== SAXO downstream of blistered (CG30069), Drosophila melanogaster ==

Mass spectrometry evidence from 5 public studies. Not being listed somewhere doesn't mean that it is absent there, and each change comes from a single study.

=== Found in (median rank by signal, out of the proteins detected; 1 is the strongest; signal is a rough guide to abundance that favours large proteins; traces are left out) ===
- female reproductive tract [no. 210 of 1700 (1 study)]
- trachea [no. 160 of 700 (1 study)]
- midgut [no. 370 of 1400 (1 study)]
- male accessory gland [no. 640 of 1500 (1 study)]
- whole body [no. 980 of 3100 (1 study)]

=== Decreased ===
- Drosophila S2R+ cells; Fl(2)d knockdown vs lacZ control knockdown: 1.5× (n=4)

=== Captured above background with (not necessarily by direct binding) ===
- NeutrAvidin pull-downs of biotinylated proteins from fat body of Drosophila melanogaster larvae 0 h after wing imaginal disc ablation; cytosolic V5-TurboID vs lacZ without TurboID: 5.1× (n=3)